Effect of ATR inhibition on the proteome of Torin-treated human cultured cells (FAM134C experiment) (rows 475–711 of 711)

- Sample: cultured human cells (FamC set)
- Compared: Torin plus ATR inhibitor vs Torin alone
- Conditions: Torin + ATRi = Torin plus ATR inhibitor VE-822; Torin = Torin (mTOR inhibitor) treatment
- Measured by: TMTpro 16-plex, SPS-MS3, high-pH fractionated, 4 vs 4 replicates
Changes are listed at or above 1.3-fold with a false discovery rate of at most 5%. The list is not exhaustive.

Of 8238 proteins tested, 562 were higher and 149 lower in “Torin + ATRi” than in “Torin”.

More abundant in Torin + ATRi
- FBXO33 – F-box only protein 33 | 1.4x, 4/4 agree, q=0.02
- AGPAT5 – 1-acyl-sn-glycerol-3-phosphate acyltransferase epsilon | 1.4x, 4/4 agree, q=0.003
- DNAJB12 – DnaJ homolog subfamily B member 12 | 1.4x, 4/4 agree, q=0.0005
- EMC3 – ER membrane protein complex subunit 3 | 1.4x, 4/4 agree, q=0.0001
- SACM1L – Phosphatidylinositol-3-phosphatase SAC1 | 1.4x, 4/4 agree, q=0.0002
- GHDC – GH3 domain-containing protein | 1.4x, 4/4 agree, q=0.0002
- RRAGC – Ras-related GTP-binding protein C | 1.4x, 4/4 agree, q=3e-05
- ACSL3 – Fatty acid CoA ligase Acsl3 | 1.4x, 4/4 agree, q=3e-05
- PPIC – Peptidyl-prolyl cis-trans isomerase C | 1.4x, 4/4 agree, q=0.01
- PIGN – GPI ethanolamine phosphate transferase 1 | 1.4x, 4/4 agree, q=0.02
- GNPDA1 – Glucosamine-6-phosphate deaminase 1 | 1.4x, 4/4 agree, q=0.003
- RETREG3 – Reticulophagy regulator 3 | 1.4x, 4/4 agree, q=0.0002
- LRRC8E – Volume-regulated anion channel subunit LRRC8E | 1.4x, 4/4 agree, q=6e-05
- HABP2 – Factor VII-activating protease | 1.4x, 4/4 agree, q=0.03
- STIM1 – Stromal interaction molecule 1 | 1.4x, 4/4 agree, q=0.0003
- FKBP2 – Peptidyl-prolyl cis-trans isomerase FKBP2 | 1.4x, 4/4 agree, q=0.0004
- TMEM98 – Transmembrane protein 98 | 1.4x, 4/4 agree, q=0.002
- RRAGA – Ras-related GTP-binding protein A | 1.4x, 4/4 agree, q=0.0002
- CTSV – Cathepsin L2 | 1.4x, 4/4 agree, q=0.04
- PCNX1 – Pecanex-like protein 1 | 1.4x, 4/4 agree, q=0.008
- DDR1 – Epithelial discoidin domain-containing receptor 1 | 1.4x, 4/4 agree, q=0.007
- TSPAN4 – Tetraspanin-4 | 1.4x, 4/4 agree, q=0.0008
- TEX2 – Testis-expressed protein 2 | 1.4x, 4/4 agree, q=0.0005
- DNAJC1 – DnaJ homolog subfamily C member 1 | 1.4x, 4/4 agree, q=0.0003
- ZMPSTE24 – CAAX prenyl protease 1 homolog | 1.4x, 4/4 agree, q=5e-05
- ICMT – Protein-S-isoprenylcysteine O-methyltransferase | 1.4x, 4/4 agree, q=0.03
- MAFF – Transcription factor MafF | 1.4x, 4/4 agree, q=0.001
- TM7SF3 – Transmembrane 7 superfamily member 3 | 1.4x, 4/4 agree, q=0.03
- BLZF1 – Golgin-45 | 1.4x, 4/4 agree, q=0.001
- GDAP2 – Ganglioside-induced differentiation-associated protein 2 | 1.4x, 4/4 agree, q=2e-05
- NFXL1 – NF-X1-type zinc finger protein NFXL1 | 1.4x, 4/4 agree, q=0.0003
- CRELD2 – Protein disulfide isomerase CRELD2 | 1.4x, 4/4 agree, q=0.002
- GPAT3 – Glycerol-3-phosphate acyltransferase 3 | 1.4x, 4/4 agree, q=6e-05
- TMEM43 – Transmembrane protein 43 | 1.4x, 4/4 agree, q=0.001
- RAB36 – Ras-related protein Rab-36 | 1.4x, 4/4 agree, q=0.02
- NPR2 – Atrial natriuretic peptide receptor 2 | 1.4x, 4/4 agree, q=0.0003
- KMT5B – Histone-lysine N-methyltransferase KMT5B | 1.4x, 4/4 agree, q=0.03
- TMX3 – Protein disulfide-isomerase TMX3 | 1.4x, 4/4 agree, q=0.0001
- FAM8A1 – Protein FAM8A1 | 1.4x, 4/4 agree, q=0.02
- CMC4 – Cx9C motif-containing protein 4 | 1.4x, 4/4 agree, q=0.03
- SOD2 – Superoxide dismutase [Mn], mitochondrial | 1.4x, 4/4 agree, q=0.002
- HM13 – Signal peptide peptidase | 1.4x, 4/4 agree, q=0.01
- AMDHD2 – N-acetylglucosamine-6-phosphate deacetylase | 1.4x, 4/4 agree, q=0.003
- PIGK – GPI-anchor transamidase | 1.4x, 4/4 agree, q=8e-05
- CLGN – Calmegin | 1.4x, 4/4 agree, q=0.0005
- SGPL1 – Sphingosine-1-phosphate lyase 1 | 1.4x, 4/4 agree, q=0.0004
- RINT1 – RAD50-interacting protein 1 | 1.4x, 4/4 agree, q=8e-05
- RAB5A – Ras-related protein Rab-5A | 1.4x, 4/4 agree, q=0.0002
- STX17 – Syntaxin-17 | 1.4x, 4/4 agree, q=0.0003
- MESD – LRP chaperone MESD | 1.4x, 4/4 agree, q=0.003
- MPDU1 – Mannose-P-dolichol utilization defect 1 protein | 1.4x, 4/4 agree, q=0.001
- ALG3 – Dol-P-Man:Man(5)GlcNAc(2)-PP-Dol alpha-1,3-mannosyltransferase | 1.4x, 4/4 agree, q=0.006
- CSF2RA – Granulocyte-macrophage colony-stimulating factor receptor subunit alpha | 1.4x, 4/4 agree, q=0.0007
- AP5Z1 – AP-5 complex subunit zeta-1 | 1.4x, 4/4 agree, q=8e-05
- TGFBR1 – TGF-beta receptor type-1 | 1.4x, 4/4 agree, q=0.0001
- CSGALNACT2 – Chondroitin sulfate N-acetylgalactosaminyltransferase 2 | 1.4x, 4/4 agree, q=0.0007
- MAP3K1 – Mitogen-activated protein kinase kinase kinase 1 | 1.4x, 4/4 agree, q=0.004
- SDF2 – Stromal cell-derived factor 2 | 1.4x, 4/4 agree, q=0.003
- VKORC1L1 – Vitamin K epoxide reductase complex subunit 1-like protein 1 | 1.4x, 4/4 agree, q=0.002
- PLAT – Tissue-type plasminogen activator | 1.4x, 4/4 agree, q=0.01
- CLCN3 – H(+)/Cl(-) exchange transporter 3 | 1.4x, 4/4 agree, q=0.002
- POGLUT2 – Protein O-glucosyltransferase 2 | 1.4x, 4/4 agree, q=0.0005
- MFHAS1 – Malignant fibrous histiocytoma-amplified sequence 1 | 1.4x, 4/4 agree, q=0.04
- SERPINE1 – Plasminogen activator inhibitor 1 | 1.4x, 4/4 agree, q=0.0004
- REEP6 – Receptor expression-enhancing protein 6 | 1.4x, 4/4 agree, q=0.001
- GBA1 – Lysosomal acid glucosylceramidase | 1.4x, 4/4 agree, q=0.0002
- ATP7A – Copper-transporting ATPase 1 | 1.4x, 4/4 agree, q=0.01
- POFUT1 – GDP-fucose protein O-fucosyltransferase 1 | 1.4x, 4/4 agree, q=4e-05
- CEP55 – Centrosomal protein of 55 kDa | 1.4x, 4/4 agree, q=0.0001
- KIF1A – Kinesin-like protein KIF1A | 1.4x, 4/4 agree, q=0.0005
- TOR4A – Torsin-4A | 1.4x, 4/4 agree, q=0.004
- FKBP8 – Peptidyl-prolyl cis-trans isomerase FKBP8 | 1.4x, 4/4 agree, q=0.0009
- BEX1 – Protein BEX1 | 1.4x, 4/4 agree, q=0.03
- CD70 – CD70 antigen | 1.4x, 4/4 agree, q=0.009
- ATL3 – Atlastin-3 | 1.4x, 4/4 agree, q=0.0004
- DHRS7 – Dehydrogenase/reductase SDR family member 7 | 1.4x, 4/4 agree, q=0.002
- UBIAD1 – UbiA prenyltransferase domain-containing protein 1 | 1.4x, 4/4 agree, q=0.001
- TMX1 – Thioredoxin-related transmembrane protein 1 | 1.4x, 4/4 agree, q=0.0004
- FAM210A – Protein FAM210A | 1.4x, 4/4 agree, q=0.0005
- PRKCSH – Glucosidase 2 subunit beta | 1.4x, 4/4 agree, q=0.001
- RCE1 – CAAX prenyl protease 2 | 1.4x, 4/4 agree, q=0.006
- TAPBP – Tapasin | 1.4x, 4/4 agree, q=0.0002
- MFSD11 – UNC93-like protein MFSD11 | 1.4x, 4/4 agree, q=0.002
- HSD17B12 – Very-long-chain 3-oxoacyl-CoA reductase | 1.4x, 4/4 agree, q=0.0003
- KLHL13 – Kelch-like protein 13 | 1.4x, 4/4 agree, q=0.02
- CMTM6 – CKLF-like MARVEL transmembrane domain-containing protein 6 | 1.4x, 4/4 agree, q=0.009
- PLD3 – 5'-3' exonuclease PLD3 | 1.4x, 4/4 agree, q=0.003
- SEC22B – Vesicle-trafficking protein SEC22b | 1.4x, 4/4 agree, q=4e-05
- SLC27A1 – Long-chain fatty acid transport protein 1 | 1.4x, 4/4 agree, q=0.005
- RCN1 – Reticulocalbin-1 | 1.4x, 4/4 agree, q=0.002
- FOSL1 – Fos-related antigen 1 | 1.4x, 4/4 agree, q=0.0002
- CYP20A1 – Cytochrome P450 20A1 | 1.4x, 4/4 agree, q=0.03
- EMC8 – ER membrane protein complex subunit 8 | 1.4x, 4/4 agree, q=6e-05
- LPIN2 – Phosphatidate phosphatase LPIN2 | 1.4x, 4/4 agree, q=0.0006
- RCN2 – Reticulocalbin-2 | 1.4x, 4/4 agree, q=0.02
- ZNF771 – Zinc finger protein 771 | 1.4x, 4/4 agree, q=0.02
- HEXA – Beta-hexosaminidase subunit alpha | 1.4x, 4/4 agree, q=0.0003
- RETSAT – All-trans-retinol 13,14-reductase | 1.4x, 4/4 agree, q=8e-05
- UFSP2 – Ufm1-specific protease 2 | 1.4x, 4/4 agree, q=0.0002
- CYB5B – Cytochrome b5 type B | 1.4x, 4/4 agree, q=0.007
- FGFR1OP2 – FGFR1 oncogene partner 2 | 1.4x, 4/4 agree, q=0.0002
- CYBC1 – Cytochrome b-245 chaperone 1 | 1.4x, 4/4 agree, q=0.001
- PLPP2 – Phospholipid phosphatase 2 | 1.4x, 4/4 agree, q=0.004
- ATP2A2 – Sarcoplasmic/endoplasmic reticulum calcium ATPase 2 | 1.4x, 4/4 agree, q=0.0003
- TMEM205 – Transmembrane protein 205 | 1.4x, 4/4 agree, q=0.0002
- SPANXC – Sperm protein associated with the nucleus on the X chromosome C | 1.4x, 4/4 agree, q=0.04
- SLC35C1 – GDP-fucose transporter 1 | 1.4x, 4/4 agree, q=0.002
- SCAP – Sterol regulatory element-binding protein cleavage-activating protein | 1.4x, 4/4 agree, q=0.001
- ADPGK – ADP-dependent glucokinase | 1.4x, 4/4 agree, q=0.0003
- DNAJB11 – DnaJ homolog subfamily B member 11 | 1.4x, 4/4 agree, q=0.001
- PEX12 – Peroxisome assembly protein 12 | 1.4x, 4/4 agree, q=0.007
- CLN5 – Bis(monoacylglycero)phosphate synthase CLN5 | 1.4x, 4/4 agree, q=0.0005
- DHRS7B – Dehydrogenase/reductase SDR family member 7B | 1.4x, 4/4 agree, q=0.001
- DNAJC6 – Auxilin | 1.4x, 4/4 agree, q=0.007
- MYORG – Myogenesis-regulating glycosidase | 1.4x, 4/4 agree, q=0.001
- PPP1R26 – Protein phosphatase 1 regulatory subunit 26 | 1.4x, 4/4 agree, q=0.03
- UGGT1 – UDP-glucose:glycoprotein glucosyltransferase 1 | 1.4x, 4/4 agree, q=0.0002
- WDR45 – WD repeat domain phosphoinositide-interacting protein 4 | 1.4x, 4/4 agree, q=0.0006
- P4HB – Protein disulfide-isomerase | 1.4x, 4/4 agree, q=0.005
- NUS1 – Dehydrodolichyl diphosphate synthase complex subunit NUS1 | 1.4x, 4/4 agree, q=0.02
- ITGB2 – Integrin beta-2 | 1.4x, 4/4 agree, q=0.009
- GAS6 – Growth arrest-specific protein 6 | 1.4x, 4/4 agree, q=0.002
- SMIM13 – Small integral membrane protein 13 | 1.4x, 4/4 agree, q=0.003
- PLAU – Urokinase-type plasminogen activator | 1.4x, 4/4 agree, q=0.004
- ALS2 – Alsin | 1.4x, 4/4 agree, q=0.0004
- FAM241A – Uncharacterized protein FAM241A | 1.4x, 4/4 agree, q=0.005
- ZNF888 – Zinc finger protein 888 | 1.4x, 4/4 agree, q=0.01
- GAS2L3 – GAS2-like protein 3 | 1.4x, 4/4 agree, q=0.0002
- SLC43A3 – Equilibrative nucleobase transporter 1 | 1.4x, 4/4 agree, q=0.008
- SAMD8 – Sphingomyelin synthase-related protein 1 | 1.4x, 4/4 agree, q=0.01
- ALG5 – Dolichyl-phosphate beta-glucosyltransferase | 1.3x, 4/4 agree, q=0.0003
- SLC19A1 – Reduced folate transporter | 1.3x, 4/4 agree, q=0.004
- ZNF672 – Zinc finger protein 672 | 1.3x, 4/4 agree, q=0.02
- DNAJC3 – DnaJ homolog subfamily C member 3 | 1.3x, 4/4 agree, q=0.0005
- B3GLCT – Beta-1,3-glucosyltransferase | 1.3x, 4/4 agree, q=0.007
- MANBAL – Protein MANBAL | 1.3x, 4/4 agree, q=0.0006
- GDPD1 – Lysophospholipase D GDPD1 | 1.3x, 4/4 agree, q=0.003
- ARHGEF18 – Rho guanine nucleotide exchange factor 18 | 1.3x, 4/4 agree, q=0.001
- MFSD5 – Molybdate-anion transporter | 1.3x, 4/4 agree, q=0.01
- ACADL – Long-chain specific acyl-CoA dehydrogenase, mitochondrial | 1.3x, 4/4 agree, q=0.02
- IFITM2 – Interferon-induced transmembrane protein 2 | 1.3x, 4/4 agree, q=0.04
- MRPL52 – Large ribosomal subunit protein mL52 | 1.3x, 4/4 agree, q=0.03
- CHP1 – Calcineurin B homologous protein 1 | 1.3x, 4/4 agree, q=0.0003
- EMC1 – ER membrane protein complex subunit 1 | 1.3x, 4/4 agree, q=0.005
- ATG13 – Autophagy-related protein 13 | 1.3x, 4/4 agree, q=0.02
- HSD17B7 – 3-keto-steroid reductase/17-beta-hydroxysteroid dehydrogenase 7 | 1.3x, 4/4 agree, q=0.0008
- NOTCH1 – Neurogenic locus notch homolog protein 1 | 1.3x, 4/4 agree, q=0.001
- MANBA – Beta-mannosidase | 1.3x, 4/4 agree, q=0.002
- DNAJC10 – DnaJ homolog subfamily C member 10 | 1.3x, 4/4 agree, q=7e-05
- CLK1 – Dual specificity protein kinase CLK1 | 1.3x, 4/4 agree, q=8e-05
- GANAB – Neutral alpha-glucosidase AB | 1.3x, 4/4 agree, q=0.0005
- SELENOF – Selenoprotein F | 1.3x, 4/4 agree, q=0.0009
- NCEH1 – Neutral cholesterol ester hydrolase 1 | 1.3x, 4/4 agree, q=0.0001
- MBOAT7 – Membrane-bound acylglycerophosphatidylinositol O-acyltransferase MBOAT7 | 1.3x, 4/4 agree, q=0.0002
- POGLUT1 – Protein O-glucosyltransferase 1 | 1.3x, 4/4 agree, q=0.0006
- UBXN4 – UBX domain-containing protein 4 | 1.3x, 4/4 agree, q=0.02
- CYSTM1 – Cysteine-rich and transmembrane domain-containing protein 1 | 1.3x, 4/4 agree, q=0.003
- ACOX1 – Peroxisomal acyl-coenzyme A oxidase 1 | 1.3x, 4/4 agree, q=0.0007
- TMEM41A – Transmembrane protein 41A | 1.3x, 4/4 agree, q=0.01
- PGRMC2 – Membrane-associated progesterone receptor component 2 | 1.3x, 4/4 agree, q=0.003
- CDIPT – CDP-diacylglycerol--inositol 3-phosphatidyltransferase | 1.3x, 4/4 agree, q=0.01
- ATP13A3 – Polyamine-transporting ATPase 13A3 | 1.3x, 4/4 agree, q=0.0001
- VAPB – Vesicle-associated membrane protein-associated protein B/C | 1.3x, 4/4 agree, q=0.0004
- AGPAT4 – 1-acyl-sn-glycerol-3-phosphate acyltransferase delta | 1.3x, 4/4 agree, q=0.01
- MPZL1 – Myelin protein zero-like protein 1 | 1.3x, 4/4 agree, q=0.0006
- DHCR7 – 7-dehydrocholesterol reductase | 1.3x, 4/4 agree, q=0.0005
- TLCD3A – TLC domain-containing protein 3A | 1.3x, 4/4 agree, q=0.008
- TTYH3 – Protein tweety homolog 3 | 1.3x, 4/4 agree, q=0.0009
- DNAJC16 – DnaJ homolog subfamily C member 16 | 1.3x, 4/4 agree, q=0.01
- SLC31A1 – High affinity copper uptake protein 1 | 1.3x, 4/4 agree, q=0.01
- RAB24 – Ras-related protein Rab-24 | 1.3x, 4/4 agree, q=0.0004
- TMEM231 – Transmembrane protein 231 | 1.3x, 4/4 agree, q=0.009
- AUP1 – Lipid droplet-regulating VLDL assembly factor AUP1 | 1.3x, 4/4 agree, q=0.001
- SLC30A1 – Proton-coupled zinc antiporter SLC30A1 | 1.3x, 4/4 agree, q=0.002
- VMP1 – Vacuole membrane protein 1 | 1.3x, 4/4 agree, q=0.02
- TXNDC5 – Thioredoxin domain-containing protein 5 | 1.3x, 4/4 agree, q=0.002
- CLCC1 – Chloride channel CLIC-like protein 1 | 1.3x, 4/4 agree, q=0.0008
- JAGN1 – Protein jagunal homolog 1 | 1.3x, 4/4 agree, q=0.002
- TP53 – Cellular tumor antigen p53 | 1.3x, 4/4 agree, q=0.007
- PON2 – Serum paraoxonase/arylesterase 2 | 1.3x, 4/4 agree, q=0.004
- NGFR – Tumor necrosis factor receptor superfamily member 16 | 1.3x, 4/4 agree, q=0.05
- SNAP47 – Synaptosomal-associated protein 47 | 1.3x, 4/4 agree, q=0.02
- RTN4R – Reticulon-4 receptor | 1.3x, 4/4 agree, q=0.01
- PDIA3 – Protein disulfide-isomerase A3 | 1.3x, 4/4 agree, q=0.0007
- ODR4 – Protein odr-4 homolog | 1.3x, 4/4 agree, q=0.0003
- LAMTOR3 – Ragulator complex protein LAMTOR3 | 1.3x, 4/4 agree, q=0.002
- POFUT2 – GDP-fucose protein O-fucosyltransferase 2 | 1.3x, 4/4 agree, q=0.03
- ATP6V1C1 – V-type proton ATPase subunit C 1 | 1.3x, 4/4 agree, q=0.001
- LPCAT3 – Lysophospholipid acyltransferase 5 | 1.3x, 4/4 agree, q=0.02
- HMGA1 – High mobility group protein HMG-I/HMG-Y | 1.3x, 4/4 agree, q=0.008
- DHRS2 – Dehydrogenase/reductase SDR family member 2, mitochondrial | 1.3x, 4/4 agree, q=0.006
- TMEM63B – Mechanosensitive cation channel TMEM63B | 1.3x, 4/4 agree, q=0.001
- C6orf89 – Bombesin receptor-activated protein C6orf89 | 1.3x, 4/4 agree, q=0.001
- KLF3 – Krueppel-like factor 3 | 1.3x, 4/4 agree, q=0.008
- MACO1 – Macoilin | 1.3x, 4/4 agree, q=0.0003
- OSBP2 – Oxysterol-binding protein 2 | 1.3x, 4/4 agree, q=0.005
- UBXN8 – UBX domain-containing protein 8 | 1.3x, 4/4 agree, q=0.007
- EMC4 – ER membrane protein complex subunit 4 | 1.3x, 4/4 agree, q=0.008
- GDPD5 – Glycerophosphodiester phosphodiesterase domain-containing protein 5 | 1.3x, 4/4 agree, q=0.04
- C1orf43 – Protein C1orf43 | 1.3x, 4/4 agree, q=0.001
- DYSF – Dysferlin | 1.3x, 4/4 agree, q=0.0007
- TMED10 – Transmembrane emp24 domain-containing protein 10 | 1.3x, 4/4 agree, q=0.006
- SLMAP – Sarcolemmal membrane-associated protein | 1.3x, 4/4 agree, q=0.01
- SPCS3 – Signal peptidase complex subunit 3 | 1.3x, 4/4 agree, q=0.0005
- GNPTAB – N-acetylglucosamine-1-phosphotransferase subunits alpha/beta | 1.3x, 4/4 agree, q=0.003
- TMED2 – Transmembrane emp24 domain-containing protein 2 | 1.3x, 4/4 agree, q=0.0006
- APOL2 – Apolipoprotein L2 | 1.3x, 4/4 agree, q=0.004
- LAT – Linker for activation of T-cells family member 1 | 1.3x, 4/4 agree, q=0.01
- TGFBRAP1 – Transforming growth factor-beta receptor-associated protein 1 | 1.3x, 4/4 agree, q=0.0005
- SH3BP5 – SH3 domain-binding protein 5 | 1.3x, 4/4 agree, q=0.009
- TAP2 – Antigen peptide transporter 2 | 1.3x, 4/4 agree, q=0.03
- ERO1A – ERO1-like protein alpha | 1.3x, 4/4 agree, q=0.0003
- MANF – Mesencephalic astrocyte-derived neurotrophic factor | 1.3x, 4/4 agree, q=0.02
- PLIN2 – Perilipin-2 | 1.3x, 4/4 agree, q=0.0003
- STON1 – Stonin-1 | 1.3x, 4/4 agree, q=0.05
- FZD6 – Frizzled-6 | 1.3x, 4/4 agree, q=0.005
- TECR – Very-long-chain enoyl-CoA reductase | 1.3x, 4/4 agree, q=0.003
- SLC66A2 – Solute carrier family 66 member 2 | 1.3x, 4/4 agree, q=0.03
- AGPAT2 – 1-acyl-sn-glycerol-3-phosphate acyltransferase beta | 1.3x, 4/4 agree, q=0.005
- STX18 – Syntaxin-18 | 1.3x, 4/4 agree, q=0.0005
- PREB – Guanine nucleotide-exchange factor SEC12 | 1.3x, 4/4 agree, q=0.0003
- FAM234B – Protein FAM234B | 1.3x, 4/4 agree, q=0.005
- TMEM30A – Cell cycle control protein 50A | 1.3x, 4/4 agree, q=0.001
- SPRYD7 – SPRY domain-containing protein 7 | 1.3x, 4/4 agree, q=0.0003
- MTFP1 – Mitochondrial fission process protein 1 | 1.3x, 4/4 agree, q=0.003
- ERP44 – Endoplasmic reticulum resident protein 44 | 1.3x, 4/4 agree, q=0.005
- YIPF5 – Protein YIPF5 | 1.3x, 4/4 agree, q=0.007
- MINPP1 – Multiple inositol polyphosphate phosphatase 1 | 1.3x, 4/4 agree, q=0.0006
- BORCS6 – BLOC-1-related complex subunit 6 | 1.3x, 4/4 agree, q=0.008
- ATRN – Attractin | 1.3x, 4/4 agree, q=0.02
- LMAN1 – Protein ERGIC-53 | 1.3x, 4/4 agree, q=0.0009
- AEBP1 – Adipocyte enhancer-binding protein 1 | 1.3x, 4/4 agree, q=0.003
- SELENOT – Thioredoxin reductase-like selenoprotein T | 1.3x, 4/4 agree, q=0.006
- RAB2B – Ras-related protein Rab-2B | 1.3x, 4/4 agree, q=0.001
- TMEM9 – Proton-transporting V-type ATPase complex assembly regulator TMEM9 | 1.3x, 4/4 agree, q=0.03
- ARMCX3 – Armadillo repeat-containing X-linked protein 3 | 1.3x, 4/4 agree, q=0.0002
- ATP6V0D1 – V-type proton ATPase subunit d 1 | 1.3x, 4/4 agree, q=0.0006